## Plasma proteome of unexposed Sprague-Dawley rats

Blood plasma was taken from Sprague-Dawley rats that had not been exposed to noise, serving as controls in a study of acute noise-induced hearing loss. Plasma is the cell-free fluid of anticoagulated blood. Unlike serum, it keeps the clotting factors.

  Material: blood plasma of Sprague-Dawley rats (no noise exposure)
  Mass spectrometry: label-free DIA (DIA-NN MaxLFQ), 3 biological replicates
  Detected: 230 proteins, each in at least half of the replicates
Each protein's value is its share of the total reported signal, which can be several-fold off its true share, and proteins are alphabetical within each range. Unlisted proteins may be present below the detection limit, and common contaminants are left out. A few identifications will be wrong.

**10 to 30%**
gene	accession	name
Alb	P02770	Albumin

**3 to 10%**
symbol	protein id	protein
Fgg	P02680	Fibrinogen gamma chain
Mug6	A0A8I6AMC9	C3 and PZP-like, alpha-2-macroglobulin domain containing 8
Tf	P12346	Serotransferrin

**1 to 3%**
symbol	accession	protein
A1m	Q63041	Alpha-1-macroglobulin
AABR07060872.1	F1LTN6	Ig-like domain-containing protein
Ahsg	P24090	Alpha-2-HS-glycoprotein
Alb	A0A8I5Y4N3	
Apoa1	P04639	Apolipoprotein A-I
Apoe	P02650	Apolipoprotein E
C3	M0RBJ7	Complement C3
Fga	A0A8I6A5L4	Fibrinogen alpha chain
Fgb	P14480	Fibrinogen beta chain
Hp	P06866	Haptoglobin
Hpx	P20059	Hemopexin
Mug1	Q03626	Murinoglobulin-1
Mug2	A0A8I6AQK4	Murinoglobulin 2
Mug5	A0A0G2K926	Murinoglobulin 1 like 1
Serpina1	P17475	Alpha-1-antiproteinase
Serpina3c	A0A0G2JSK1	Serine (or cysteine) proteinase inhibitor, clade A, member 3C
Serpina3l	P05544	Serine protease inhibitor A3L

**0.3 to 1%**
gene name	accession	protein name
A2m	P06238	Alpha-2-macroglobulin
Afm	G3V9R9	Afamin
Ambp	Q64240	Protein AMBP
Apoa2	P04638	Apolipoprotein A-II
Apoa4	P02651	Apolipoprotein A-IV
Apoc2	G3V8D4	Apolipoprotein C-II
Apoc3	A0A0H2UI39	Apolipoprotein C-III
Apoh	A6HK92	Beta-2-glycoprotein 1
C4b	Q6MG90	Complement C4B
C6	F1M7F7	Complement component C6
Ces1c	P10959	Carboxylesterase 1C
Cfb	G3V615	Complement factor B
Cfh	G3V9R2	Complement factor H
Clu	P05371	Clusterin
Cp	A0A0G2K9I6	Ceruloplasmin
Crp	P48199	C-reactive protein
Fetub	Q9QX79	Fetuin-B
Fn1	A0A8I6A5M1	Fibronectin
Gc	A6KKH1	Vitamin D-binding protein
Gpx3	P23764	Glutathione peroxidase 3
Hrg	Q99PS8	Histidine-rich glycoprotein
Hrgl1	A0A0G2K9Y5	Histidine-rich glycoprotein
Igg-2a	P20760	Ig gamma-2A chain C region
Itih3	Q63416	Inter-alpha-trypsin inhibitor heavy chain H3
Itih4	Q5EBC0	Inter-alpha-trypsin inhibitor heavy chain 4
Kng1	A0A8L2R8P7	Kininogen 1
Mup4l1	A0A096MIX6	Major urinary protein 5
Plg	Q01177	Plasminogen
Serpina3k	P05545	Serine protease inhibitor A3K
Serpinc1	F7EY53	Serpin family C member 1
Ttr	P02767	Transthyretin

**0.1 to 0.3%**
gene	accession	description
Apoc1	P19939	Apolipoprotein C-I
B2m	P07151	Beta-2-microglobulin
Cfi	Q9WUW3	Complement factor I
ENSRNOG00000063707	A0A8I5Y662	Ig-like domain-containing protein
ENSRNOG00000064086	A0A8I6AQ74	
ENSRNOG00000064589	A0A8I6A4U0	Ig-like domain-containing protein
ENSRNOG00000065952	A0A8I6ALW9	
F2	P18292	Prothrombin
Gsn	Q68FP1	Gelsolin
Hba-a3	Q63910	Hemoglobin alpha, adult chain 3
Hps5	A0A0G2JWL2	Hermansky-Pudlak syndrome 5 protein homolog
Igh-1a	P20761	Ig gamma-2B chain C region
Ighm	A0A8I6APC0	Immunoglobulin heavy constant epsilon
Inhca	A0A0G2K896	Inhibitor of carbonic anhydrase
Itih1	F7EYX4	Inter-alpha-trypsin inhibitor heavy chain H1
Itih2	A0A8I5ZVC4	Inter-alpha-trypsin inhibitor heavy chain 2
Klkb1	P14272	Plasma kallikrein
Orm1	P02764	Alpha-1-acid glycoprotein
P20759	P20759	Ig gamma-1 chain C region
Pon1	P55159	Serum paraoxonase/arylesterase 1
Serpina3m	F1LR92	Serpin family A member 3M
Serpina3n	P09006	Serine protease inhibitor A3N
Vtn	Q7TQ11	Aa1018

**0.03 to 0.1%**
gene	accession	protein name
AABR07034730.2	A0A8I6A3F2	Ig-like domain-containing protein
Agt	P01015	Angiotensinogen
Apcs	P23680	Serum amyloid P-component
Apob	Q7TMA5	Apolipoprotein B-100
Apom	P14630	Apolipoprotein M
Azgp1	Q63678	Zinc-alpha-2-glycoprotein
C4	P08649	Complement C4
C4bpa	Q63514	C4b-binding protein alpha chain
C5	A0A8I5ZDN9	Complement C5
C8a	A0A8I5ZRH5	Complement C8 alpha chain
C8g	A0A8I5ZP72	Complement C8 gamma chain
C9	Q62930	Complement component C9
Cd5l	A6J603	Cd5 molecule-like
Cfhr1	F7ESI5	Complement factor H-related 1
Cpn2	F1LQT4	Carboxypeptidase N subunit 2
Egfr	G3V6K6	Receptor protein-tyrosine kinase
ENSRNOG00000062392	A0A8I5ZM48	
ENSRNOG00000062762	A0A8I6AEB7	
ENSRNOG00000063193	A0A8I6AE55	
ENSRNOG00000063550	A0A8I5ZRU2	
ENSRNOG00000066380	A0A0G2K828	Ig-like domain-containing protein
ENSRNOG00000070933	M0RBD5	
F12	D3ZTE0	Coagulation factor XII
F9	P16296	Coagulation factor IX
Hbb-b1	Q62669	Globin a1
Icoslg	A0A8I6ACR9	Inducible T-cell co-stimulator ligand
Igfals	P35859	Insulin-like growth factor-binding protein complex acid labile subunit
Kng2	A0A8I6AXR2	Kininogen 2
Kng2	A0A8I5Y6S4	
Mbl1	P19999	Mannose-binding protein A
Mug2	G3V9J1	
P11517	P11517	Hemoglobin subunit beta-2
P20762	P20762	Ig gamma-2C chain C region
Rbp4	P04916	Retinol-binding protein 4
Selenop	P25236	Selenoprotein P
Serpina4	Q5M8C3	Serpin family A member 4
Serpina6	P31211	Corticosteroid-binding globulin
Serpind1	Q64268	Heparin cofactor 2
Serpinf2	A0A8I6AQI7	Serpin family F member 2
Serping1	Q6P734	Plasma protease C1 inhibitor

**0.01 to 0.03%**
gene	accession	name
AABR07034729.1	A0A0G2K332	Ig-like domain-containing protein
Actb/Actg1	P60711	Actin, cytoplasmic 1
Albfm1	A0A8I6AB30	Albumin superfamily member 1
Apoc4	P55797	Apolipoprotein C-IV
Apon	A6KSB3	Apolipoprotein N
Atrn	Q99J86	Attractin
C1qa	P31720	Complement C1q subcomponent subunit A
C1qb	P31721	Complement C1q subcomponent subunit B
C1qc	P31722	Complement C1q subcomponent subunit C
C1s	Q6P6T1	Complement C1s subcomponent
C2	A0A8J8XKZ6	Complement C2
C8b	P55314	Complement component C8 beta chain
Cfd	P32038	Complement factor D
Cfhr2l1	Q5FVP9	Cfh protein
Cfp	A6JZQ8	Complement factor properdin
Cpb2	Q9EQV9	Carboxypeptidase B2
Cpn1	Q9EQV8	Carboxypeptidase N catalytic chain
Cpq	Q6IRK9	Carboxypeptidase Q
ENSRNOG00000063329	A0A8I5ZX10	Ig-like domain-containing protein
ENSRNOG00000064207	A0A8I6A583	
ENSRNOG00000065690	A0A8I6AC42	Ig-like domain-containing protein
ENSRNOG00000066904	A0A8I5Y735	Ig-like domain-containing protein
ENSRNOG00000067079	A0A8I6AB22	Ig-like domain-containing protein
ENSRNOG00000067894	F1M5J8	Ig-like domain-containing protein
ENSRNOG00000068921	A0A8I6A4N7	
ENSRNOG00000071026	F1LYU4	Ig-like domain-containing protein
F10	Q63207	Coagulation factor X
F13a1	G3V811	Coagulation factor XIII A chain
F13b	B1H260	Coagulation factor XIII B chain
Gpld1	G3V8B1	Phosphatidylinositol-glycan-specific phospholipase D
Hgfac	F7ELL4	Hepatocyte growth factor activator serine protease
Igf1	P08025	Insulin-like growth factor 1
Lcat	P18424	Phosphatidylcholine-sterol acyltransferase
LOC120102889	A0A8I5ZYK0	
Lum	P51886	Lumican
Masp2	A2VCV7	Mannan-binding lectin serine protease 2
P81828	P81828	Urinary protein 2
Pglyrp2	M0R485	Peptidoglycan recognition protein 2
Pros1	P53813	Vitamin K-dependent protein S
Proz	G3V8K8	Vitamin K-dependent protein Z
Pvalb	P02625	Parvalbumin alpha
Serpina10	Q62975	Protein Z-dependent protease inhibitor
Serpinf1	A0A8J8XL70	
Vwf	A0A8I5ZNS8	von Willebrand factor

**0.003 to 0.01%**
gene name	accession	protein name
AABR07065782.1	F1LWD0	Ig-like domain-containing protein
AABR07065814.2	F1LZ11	Ig-like domain-containing protein
AABR07065823.2	D3ZC54	
C1r	B5DEH7	Complement C1r subcomponent
Cfhr2	A0A8I6ATZ0	Complement factor H-related 2
Clec3b	D3ZUU6	
Col1a1	P02454	Collagen alpha-1(I) chain
Cst3	P14841	Cystatin-C
Ecm1	Q62894	Extracellular matrix protein 1
ENSRNOG00000065181	A0A8I6AP25	
ENSRNOG00000066406	A0A8I6AI41	Ig-like domain-containing protein
ENSRNOG00000067551	A0A8I6AIU4	
ENSRNOG00000067934	A0A8I6GF53	
ENSRNOG00000068499	A0A8I6AAM9	Ig-like domain-containing protein
ENSRNOG00000068649	D3ZHM9	Ig-like domain-containing protein
ENSRNOG00000069249	A0A8I5ZWR1	
ENSRNOG00000070192	A0A8I5ZY02	Ig-like domain-containing protein
ENSRNOG00000070816	A0A8I6G7J3	Ig-like domain-containing protein
F11	A0A0G2K4I9	Coagulation factor XI
F5	A0A0G2K3W2	Coagulation factor V
Fcn1	Q9WTS8	Ficolin-1
Igfbp3	P15473	Insulin-like growth factor-binding protein 3
Igkv8-30l1	A0A8I5ZN48	
Jchain	G3V6G1	Joining chain of multimeric IgA and IgM
Masp1	Q8CHN8	Mannan-binding lectin serine protease 1
P81827	P81827	Urinary protein 1
Psap	P10960	Prosaposin
RT1-Aw2	P15978	Class I histocompatibility antigen, Non-RT1.A alpha-1 chain
Sod3	Q08420	Extracellular superoxide dismutase [Cu-Zn]
Spp2	Q62740	Secreted phosphoprotein 24
Vnn3	D4A183	Vanin 3

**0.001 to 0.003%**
symbol	accession	description
Aldoa	P05065	Fructose-bisphosphate aldolase A
Amy1	A0A8I5ZY75	Alpha-amylase
Btd	Q5FVF9	Biotinidase
Ca1	B0BNN3	Carbonic anhydrase 1
Cfhr4	A0A0G2K975	Complement factor H-related 4
Col1a2	A0A0G2K5E8	Collagen type I alpha 2 chain
Ctsa	A0A8I6ARV9	Carboxypeptidase
ENSRNOG00000062657	A0A8I6G1P7	Ig-like domain-containing protein
ENSRNOG00000065040	A0A8I6A7R6	Ig-like domain-containing protein
ENSRNOG00000065115	A0A8I6AI27	
ENSRNOG00000066785	A0A8I6AFL1	
ENSRNOG00000067603	A0A8I6A6C3	Ig-like domain-containing protein
ENSRNOG00000068221	A0A8J8XVH8	
ENSRNOG00000071091	A0A8I6GLJ8	Ig-like domain-containing protein
F1LVL9	F1LVL9	Scavenger receptor cysteine-rich domain-containing protein DMBT1
Fbln1	A0A8I6AAN5	Fibulin-1
Gp1ba	D3ZQU7	Platelet glycoprotein Ib alpha chain
Igfbp5	P24594	Insulin-like growth factor-binding protein 5
Il1rap	Q63621	Interleukin-1 receptor accessory protein
Krt8	Q10758	Keratin, type II cytoskeletal 8
Mbl2	P08661	Mannose-binding protein C
Mgam	D3ZTX4	Maltase-glucoamylase 2
Minpp1	O35217	Multiple inositol polyphosphate phosphatase 1
Mst1	F7FMS0	Hepatocyte growth factor-like protein
P83121	P83121	Urinary protein 3
Plxdc2	F7EUH5	Plexin domain containing 2
Proc	P31394	Vitamin K-dependent protein C
Rnase4	O55004	Ribonuclease 4
Thbs1	A0A0G2JV24	Thrombospondin-1

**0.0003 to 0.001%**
gene	accession	protein
Ca3	P14141	Carbonic anhydrase 3
Igkv2-112l1	A0A0G2K066	Ig-like domain-containing protein
Iglc1	A0A0G2K8K8	Immunoglobulin lambda constant 1
Loxl1	Q5FWS5	protein-lysine 6-oxidase
Lyz1	P00697	Lysozyme C-1
Mb	Q9QZ76	Myoglobin
Pi16	A0A1W2Q642	Peptidase inhibitor 16
Tfrc	Q99376	Transferrin receptor protein 1
Xdh	P22985	Xanthine dehydrogenase/oxidase

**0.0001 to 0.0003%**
symbol	protein id	protein
Csf1r	A0A0G2K3Y5	Colony stimulating factor 1 receptor
Pigr	P15083	Polymeric immunoglobulin receptor

Albumin and transferrin lead, followed by the rodent murinoglobulins and other alpha-macroglobulins, fibrinogen chains, hemopexin and apolipoproteins, as expected for rat plasma. C-reactive protein ranks fairly high, which fits rats, where it circulates at substantial levels even without acute inflammation.